Title: SAT2 (Thialysine N-epsilon-acetyltransferase), Sus scrofa

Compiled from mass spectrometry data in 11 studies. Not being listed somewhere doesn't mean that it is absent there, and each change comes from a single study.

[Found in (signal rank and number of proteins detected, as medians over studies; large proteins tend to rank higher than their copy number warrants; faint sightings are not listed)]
- kidney | no. 780 of 3300 (1 study)
- granulosa cells | no. 1000 of 4300 (1 study)
- WSL cells | no. 940 of 3600 (1 study)
- liver | no. 1500 of 5600 (1 study)
- endometrium | no. 1500 of 5100 (1 study)
- right ventricle | no. 2200 of 5000 (1 study)
- cerebral cortex | no. 2200 of 4600 (1 study)
- pancreatic ductal organoids | no. 3100 of 8300 (1 study)
- left ventricle | no. 2600 of 5000 (1 study)
- heart left ventricle | no. 2200 of 3500 (1 study)
- right atrium | no. 2900 of 5200 (1 study)
- left atrium | no. 3000 of 5200 (1 study)
- lung | no. 3700 of 6100 (1 study)
- pancreas | no. 3900 of 6000 (1 study)